# PF3D7_0614300 Major facilitator superfamily-related transporter, putative, Plasmodium falciparum

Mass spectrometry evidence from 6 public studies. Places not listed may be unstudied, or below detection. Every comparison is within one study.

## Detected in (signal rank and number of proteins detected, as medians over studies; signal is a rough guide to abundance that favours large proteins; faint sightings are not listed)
cultured cells (Plasmodium falciparum with Homo sapiens): rank 530 of 2500 (1 study)
asexual blood stage (Plasmodium falciparum with Homo sapiens): rank 830 of 5900 (1 study)
gametocytes: rank 800 of 4300 (1 study)
cultured cells: rank 810 of 3500 (3 studies, 260 to 1800)

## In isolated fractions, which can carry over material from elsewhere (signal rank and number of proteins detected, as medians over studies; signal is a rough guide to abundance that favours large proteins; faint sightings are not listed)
gametocytes, 45-60% sucrose fraction: rank 490 of 1700 (1 study)